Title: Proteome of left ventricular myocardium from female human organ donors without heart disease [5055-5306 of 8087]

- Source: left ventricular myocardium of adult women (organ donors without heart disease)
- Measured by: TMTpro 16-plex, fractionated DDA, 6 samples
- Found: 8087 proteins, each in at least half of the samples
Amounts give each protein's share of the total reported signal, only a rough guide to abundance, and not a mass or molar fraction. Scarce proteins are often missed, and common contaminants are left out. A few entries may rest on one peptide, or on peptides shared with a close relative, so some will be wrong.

- FEZ2, Fasciculation and elongation protein zeta-2; 7.5 ppm
- IPO13, Importin-13; 7.5 ppm
- B3GAT3, Galactosylgalactosylxylosylprotein 3-beta-glucuronosyltransferase 3; 7.5 ppm
- ACAN, Aggrecan core protein; 7.4 ppm
- CD2BP2, CD2 antigen cytoplasmic tail-binding protein 2; 7.4 ppm
- NOPCHAP1, NOP protein chaperone 1; 7.4 ppm
- GPS2, G protein pathway suppressor 2; 7.4 ppm
- HTD2, Hydroxyacyl-thioester dehydratase type 2, mitochondrial; 7.4 ppm
- AMOTL1, Angiomotin-like protein 1; 7.4 ppm
- NR3C1, Glucocorticoid receptor; 7.4 ppm
- DCHS1, Protocadherin-16; 7.4 ppm
- DDX50, ATP-dependent RNA helicase DDX50; 7.4 ppm
- RAB26, Ras-related protein Rab-26; 7.4 ppm
- RIOX1, Ribosomal oxygenase 1; 7.4 ppm
- PPP4R3A, Serine/threonine-protein phosphatase 4 regulatory subunit 3A; 7.4 ppm
- C6orf47, Uncharacterized protein C6orf47; 7.4 ppm
- TTC33, Tetratricopeptide repeat protein 33; 7.4 ppm
- TMEM259, Membralin; 7.4 ppm
- DENND4B, DENN domain-containing protein 4B; 7.4 ppm
- NME7, Nucleoside diphosphate kinase homolog 7; 7.4 ppm
- CGGBP1, CGG triplet repeat-binding protein 1; 7.3 ppm
- PKP4, Plakophilin-4; 7.3 ppm
- ITIH5, Inter-alpha-trypsin inhibitor heavy chain H5; 7.3 ppm
- RAB3A, Ras-related protein Rab-3A; 7.3 ppm
- PODN, Podocan; 7.3 ppm
- AJUBA, LIM domain-containing protein ajuba; 7.3 ppm
- NADSYN1, Glutamine-dependent NAD(+) synthetase; 7.3 ppm
- GTF3C5, General transcription factor 3C polypeptide 5; 7.3 ppm
- AQR, RNA helicase aquarius; 7.3 ppm
- ADAMTS1, A disintegrin and metalloproteinase with thrombospondin motifs 1; 7.3 ppm
- RNF207, RING finger protein 207; 7.3 ppm
- MRPL34, Large ribosomal subunit protein bL34m; 7.3 ppm
- MSH6, DNA mismatch repair protein Msh6; 7.3 ppm
- AMOTL2, Angiomotin-like protein 2; 7.3 ppm
- USP2, Ubiquitin carboxyl-terminal hydrolase 2; 7.3 ppm
- MTMR14, Phosphatidylinositol-3,5-bisphosphate 3-phosphatase MTMR14; 7.3 ppm
- GTF3C3, General transcription factor 3C polypeptide 3; 7.2 ppm
- GAPDHS, Glyceraldehyde-3-phosphate dehydrogenase, testis-specific; 7.2 ppm
- PCBP4, Poly(rC)-binding protein 4; 7.2 ppm
- C3orf33, Protein C3orf33; 7.2 ppm
- TOMM6, Mitochondrial import receptor subunit TOM6 homolog; 7.2 ppm
- TRIM2, Tripartite motif-containing protein 2; 7.2 ppm
- TCAIM, T-cell activation inhibitor, mitochondrial; 7.2 ppm
- TRMT5, tRNA (guanine(37)-N(1))-methyltransferase; 7.2 ppm
- AP4E1, AP-4 complex subunit epsilon-1; 7.2 ppm
- HMGN2, Non-histone chromosomal protein HMG-17; 7.2 ppm
- EIF5A, Eukaryotic translation initiation factor 5A-1; 7.2 ppm
- PLXNA2, Plexin-A2; 7.2 ppm
- FAM120C, Constitutive coactivator of PPAR-gamma-like protein 2; 7.2 ppm
- PLEKHM2, Pleckstrin homology domain-containing family M member 2; 7.2 ppm
- RNASEL, 2-5A-dependent ribonuclease; 7.2 ppm
- SRPX, Sushi repeat-containing protein SRPX; 7.1 ppm
- DOCK4, Dedicator of cytokinesis protein 4; 7.1 ppm
- RNASEH2C, Ribonuclease H2 subunit C; 7.1 ppm
- BUD31, Protein BUD31 homolog; 7.1 ppm
- CYRIA, CYFIP-related Rac1 interactor A; 7.1 ppm
- BAG1, BAG family molecular chaperone regulator 1; 7.1 ppm
- XPO5, Exportin-5; 7.1 ppm
- FBXL4, F-box/LRR-repeat protein 4; 7.1 ppm
- IGLV1-51, Immunoglobulin lambda variable 1-51; 7.1 ppm
- EIF1, Eukaryotic translation initiation factor 1; 7.1 ppm
- XRCC1, DNA repair protein XRCC1; 7.1 ppm
- C1orf52, UPF0690 protein C1orf52; 7.1 ppm
- CHPT1, Cholinephosphotransferase 1; 7.1 ppm
- TEX10, Testis-expressed protein 10; 7.1 ppm
- NHEJ1, Non-homologous end-joining factor 1; 7.1 ppm
- CYP27A1, Sterol 26-hydroxylase, mitochondrial; 7.1 ppm
- CCNY, Cyclin-Y; 7.1 ppm
- STAT5A, Signal transducer and activator of transcription 5A; 7 ppm
- MVB12B, Multivesicular body subunit 12B; 7 ppm
- KXD1, KxDL motif-containing protein 1; 7 ppm
- POLR2K, DNA-directed RNA polymerases I, II, and III subunit RPABC4; 7 ppm
- CPN1, Carboxypeptidase N catalytic chain; 7 ppm
- SC5D, Lathosterol oxidase; 7 ppm
- SNX13, Sorting nexin-13; 7 ppm
- DPT, Dermatopontin; 7 ppm
- NOSIP, Nitric oxide synthase-interacting protein; 7 ppm
- UBN2, Ubinuclein-2; 7 ppm
- SESTD1, SEC14 domain and spectrin repeat-containing protein 1; 7 ppm
- TSC22D1, TSC22 domain family protein 1; 7 ppm
- PLXND1, Plexin-D1; 7 ppm
- PDE7A, High affinity 3',5'-cyclic-AMP phosphodiesterase 7A; 7 ppm
- DIMT1, Dimethyladenosine transferase; 7 ppm
- ZHX3, Zinc fingers and homeoboxes protein 3; 7 ppm
- IRS2, Insulin receptor substrate 2; 7 ppm
- OGFOD1, Prolyl 3-hydroxylase OGFOD1; 6.9 ppm
- EXOSC10, Exosome complex component 10; 6.9 ppm
- MICAL1, [F-actin]-monooxygenase MICAL1; 6.9 ppm
- THY1, Thy-1 membrane glycoprotein; 6.9 ppm
- MARK1, Serine/threonine-protein kinase MARK1; 6.9 ppm
- LRCH4, Leucine-rich repeat and calponin homology domain-containing protein 4; 6.9 ppm
- ERAL1, GTPase Era, mitochondrial; 6.9 ppm
- ALG1, Chitobiosyldiphosphodolichol beta-mannosyltransferase; 6.9 ppm
- TIMM23, Mitochondrial import inner membrane translocase subunit Tim23; 6.9 ppm
- SYNC, Syncoilin; 6.9 ppm
- WWC3, Protein WWC3; 6.9 ppm
- ICMT, Protein-S-isoprenylcysteine O-methyltransferase; 6.9 ppm
- LRRC8C, Volume-regulated anion channel subunit LRRC8C; 6.9 ppm
- TBC1D22A, TBC1 domain family member 22A; 6.9 ppm
- MAEA, E3 ubiquitin-protein transferase MAEA; 6.9 ppm
- FUT11, GDP-fucose protein O-fucosyltransferase 4; 6.9 ppm
- RNLS, Renalase; 6.9 ppm
- FHIP1A, FHF complex subunit HOOK-interacting protein 1A; 6.9 ppm
- RNASE4, Ribonuclease 4; 6.9 ppm
- TP53I11, Tumor protein p53-inducible protein 11; 6.9 ppm
- TRPT1, tRNA 2'-phosphotransferase 1; 6.9 ppm
- OSTM1, Osteopetrosis-associated transmembrane protein 1; 6.9 ppm
- AHSP, Alpha-hemoglobin-stabilizing protein; 6.9 ppm
- CCDC92, Coiled-coil domain-containing protein 92; 6.9 ppm
- NUDT16L1, Tudor-interacting repair regulator protein; 6.9 ppm
- IPO4, Importin-4; 6.8 ppm
- GTF2A1, Transcription initiation factor IIA subunit 1; 6.8 ppm
- LPCAT4, Lysophospholipid acyltransferase LPCAT4; 6.8 ppm
- SSNA1, Microtubule nucleation factor SSNA1; 6.8 ppm
- DOP1B, Protein DOP1B; 6.8 ppm
- C3orf38, Uncharacterized protein C3orf38; 6.8 ppm
- ASAP1, Arf-GAP with SH3 domain, ANK repeat and PH domain-containing protein 1; 6.8 ppm
- PDCD11, Protein RRP5 homolog; 6.8 ppm
- FHIP2A, FHF complex subunit HOOK interacting protein 2A; 6.8 ppm
- PAF1, RNA polymerase II-associated factor 1 homolog; 6.8 ppm
- SHBG, Sex hormone-binding globulin; 6.8 ppm
- MMP2, 72 kDa type IV collagenase; 6.8 ppm
- AMFR, E3 ubiquitin-protein ligase AMFR; 6.8 ppm
- ARSA, Arylsulfatase A; 6.8 ppm
- ANKZF1, tRNA endonuclease ANKZF1; 6.8 ppm
- NAA30, N-alpha-acetyltransferase 30; 6.8 ppm
- SLC35B2, Adenosine 3'-phospho 5'-phosphosulfate transporter 1; 6.8 ppm
- TUBB2B, Tubulin beta-2B chain; 6.8 ppm
- OTUD7B, OTU domain-containing protein 7B; 6.8 ppm
- FBXO38, F-box only protein 38; 6.8 ppm
- FCN2, Ficolin-2; 6.8 ppm
- DDB2, DNA damage-binding protein 2; 6.8 ppm
- SNX7, Sorting nexin-7; 6.7 ppm
- SLC33A1, Acetyl-coenzyme A transporter 1; 6.7 ppm
- STX3, Syntaxin-3; 6.7 ppm
- SIPA1L2, Signal-induced proliferation-associated 1-like protein 2; 6.7 ppm
- RAB4B, Ras-related protein Rab-4B; 6.7 ppm
- PATL1, Protein PAT1 homolog 1; 6.7 ppm
- ITPK1, Inositol-tetrakisphosphate 1-kinase; 6.7 ppm
- PAIP2B, Polyadenylate-binding protein-interacting protein 2B; 6.7 ppm
- OCIAD2, OCIA domain-containing protein 2; 6.7 ppm
- NEFM, Neurofilament medium polypeptide; 6.7 ppm
- NPR2, Atrial natriuretic peptide receptor 2; 6.7 ppm
- PTP4A2, Protein tyrosine phosphatase type IVA 2; 6.7 ppm
- RIPK2, Receptor-interacting serine/threonine-protein kinase 2; 6.7 ppm
- LCP2, Lymphocyte cytosolic protein 2; 6.7 ppm
- IGHV4-30-2, Immunoglobulin heavy variable 4-30-2; 6.7 ppm
- ATRX, Transcriptional regulator ATRX; 6.7 ppm
- GOLGA7, Golgin subfamily A member 7; 6.7 ppm
- RAP2A, Ras-related protein Rap-2a; 6.7 ppm
- IMPDH1, Inosine-5'-monophosphate dehydrogenase 1; 6.7 ppm
- TSPYL5, Testis-specific Y-encoded-like protein 5; 6.7 ppm
- SMC2, Structural maintenance of chromosomes protein 2; 6.7 ppm
- IGHV3-64D, Immunoglobulin heavy variable 3-64D; 6.6 ppm
- METAP1D, Methionine aminopeptidase 1D, mitochondrial; 6.6 ppm
- CHAMP1, Chromosome alignment-maintaining phosphoprotein 1; 6.6 ppm
- SUMF2, Inactive C-alpha-formylglycine-generating enzyme 2; 6.6 ppm
- MSL1, Male-specific lethal 1 homolog; 6.6 ppm
- HGFAC, Hepatocyte growth factor activator serine protease; 6.6 ppm
- ZNF598, E3 ubiquitin-protein ligase ZNF598; 6.6 ppm
- EI24, Etoposide-induced protein 2.4 homolog; 6.6 ppm
- GOLT1B, Vesicle transport protein GOT1B; 6.6 ppm
- HSPA1L, Heat shock 70 kDa protein 1-like; 6.6 ppm
- SLC1A4, Neutral amino acid transporter A; 6.6 ppm
- BLOC1S3, Biogenesis of lysosome-related organelles complex 1 subunit 3; 6.6 ppm
- ELOA, Elongin-A; 6.6 ppm
- PLA2G6, 85/88 kDa calcium-independent phospholipase A2; 6.6 ppm
- F13B, Coagulation factor XIII B chain; 6.6 ppm
- IRS1, Insulin receptor substrate 1; 6.6 ppm
- STEAP3, Metalloreductase STEAP3; 6.6 ppm
- GTF3C2, General transcription factor 3C polypeptide 2; 6.6 ppm
- MAP3K7, Mitogen-activated protein kinase kinase kinase 7; 6.6 ppm
- PRAF2, PRA1 family protein 2; 6.6 ppm
- SFXN2, Sideroflexin-2; 6.6 ppm
- COL5A1, Collagen alpha-1(V) chain; 6.6 ppm
- UCK1, Uridine-cytidine kinase 1; 6.6 ppm
- CTTNBP2NL, CTTNBP2 N-terminal-like protein; 6.6 ppm
- SCAF8, SR-related and CTD-associated factor 8; 6.5 ppm
- MTMR1, Phosphatidylinositol-3-phosphate phosphatase MTMR1; 6.5 ppm
- TRIM65, E3 ubiquitin-protein ligase TRIM65; 6.5 ppm
- CNST, Consortin; 6.5 ppm
- ATM, Serine-protein kinase ATM; 6.5 ppm
- NRAS, GTPase NRas; 6.5 ppm
- APC, Adenomatous polyposis coli protein; 6.5 ppm
- PDLIM2, PDZ and LIM domain protein 2; 6.5 ppm
- CYB5R4, Cytochrome b5 reductase 4; 6.5 ppm
- FES, Tyrosine-protein kinase Fes/Fps; 6.5 ppm
- GASK1B, Golgi-associated kinase 1B; 6.5 ppm
- FBXO6, F-box only protein 6; 6.5 ppm
- IGKV3D-15, Immunoglobulin kappa variable 3D-15; 6.5 ppm
- SEC24A, Protein transport protein Sec24A; 6.5 ppm
- DGKA, Diacylglycerol kinase alpha; 6.5 ppm
- NMRAL1, NmrA-like family domain-containing protein 1; 6.4 ppm
- FNDC3B, Fibronectin type III domain-containing protein 3B; 6.4 ppm
- KLHL21, Kelch-like protein 21; 6.4 ppm
- DENND1A, DENN domain-containing protein 1A; 6.4 ppm
- MPZ, Myelin protein P0; 6.4 ppm
- MTSS2, Protein MTSS 2; 6.4 ppm
- TTC9C, Tetratricopeptide repeat protein 9C; 6.4 ppm
- C18orf25; 6.4 ppm
- LEO1, RNA polymerase-associated protein LEO1; 6.4 ppm
- KTI12, Protein KTI12 homolog; 6.3 ppm
- UBAC2, Ubiquitin-associated domain-containing protein 2; 6.3 ppm
- IGKV3D-20, Immunoglobulin kappa variable 3D-20; 6.3 ppm
- TFCP2, Alpha-globin transcription factor CP2; 6.3 ppm
- MORC3, MORC family CW-type zinc finger protein 3; 6.3 ppm
- PIP4P2, Type 2 phosphatidylinositol 4,5-bisphosphate 4-phosphatase; 6.3 ppm
- FDX2, Ferredoxin-2, mitochondrial; 6.3 ppm
- GPN1, GPN-loop GTPase 1; 6.3 ppm
- CCDC85C, Coiled-coil domain-containing protein 85C; 6.3 ppm
- DDX60, Probable ATP-dependent RNA helicase DDX60; 6.3 ppm
- SMCO4, Single-pass membrane and coiled-coil domain-containing protein 4; 6.3 ppm
- HDAC7, Histone deacetylase 7; 6.3 ppm
- JAM2, Junctional adhesion molecule B; 6.3 ppm
- IGHV1-69, Immunoglobulin heavy variable 1-69; 6.3 ppm
- INTS1, Integrator complex subunit 1; 6.3 ppm
- RPUSD4, Pseudouridylate synthase RPUSD4, mitochondrial; 6.3 ppm
- DDX39A, ATP-dependent RNA helicase DDX39A; 6.3 ppm
- PALS2, Protein PALS2; 6.3 ppm
- MRPL52, Large ribosomal subunit protein mL52; 6.3 ppm
- VASN, Vasorin; 6.3 ppm
- WTAP, Pre-mRNA-splicing regulator WTAP; 6.3 ppm
- PPP1R3F, Protein phosphatase 1 regulatory subunit 3F; 6.3 ppm
- EDIL3, EGF-like repeat and discoidin I-like domain-containing protein 3; 6.3 ppm
- DUSP22, Dual specificity protein phosphatase 22; 6.3 ppm
- NAA20, N-alpha-acetyltransferase 20; 6.3 ppm
- USP16, Ubiquitin carboxyl-terminal hydrolase 16; 6.2 ppm
- DYM, Dymeclin; 6.2 ppm
- PDCL, Phosducin-like protein; 6.2 ppm
- CTR9, RNA polymerase-associated protein CTR9 homolog; 6.2 ppm
- AKAP8, A-kinase anchor protein 8; 6.2 ppm
- PQBP1, Polyglutamine-binding protein 1; 6.2 ppm
- MTRR, Methionine synthase reductase; 6.2 ppm
- AKAP7; 6.2 ppm
- OTUD1, OTU domain-containing protein 1; 6.2 ppm
- NCAM2, Neural cell adhesion molecule 2; 6.2 ppm
- YIPF3, Protein YIPF3; 6.2 ppm
- SLC25A52, Mitochondrial nicotinamide adenine dinucleotide transporter SLC25A52; 6.2 ppm
- ATP6AP2, Renin receptor; 6.2 ppm
- CHD8, Chromodomain-helicase-DNA-binding protein 8; 6.2 ppm
- MIB1, E3 ubiquitin-protein ligase MIB1; 6.2 ppm
- SMG8, Nonsense-mediated mRNA decay factor SMG8; 6.2 ppm
- VKORC1, Vitamin K epoxide reductase complex subunit 1; 6.2 ppm
- C8orf88, Uncharacterized protein C8orf88; 6.2 ppm
- DDA1, DET1- and DDB1-associated protein 1; 6.1 ppm
- TCP11L2, T-complex protein 11-like protein 2; 6.1 ppm
- HERC2, E3 ubiquitin-protein ligase HERC2; 6.1 ppm
- GPC4, Glypican-4; 6.1 ppm
- DENND4A, C-myc promoter-binding protein; 6.1 ppm
- BRIX1, Ribosome biogenesis protein BRX1 homolog; 6.1 ppm
- OSTC, Oligosaccharyltransferase complex subunit OSTC; 6.1 ppm
- TDRD7, Tudor domain-containing protein 7; 6.1 ppm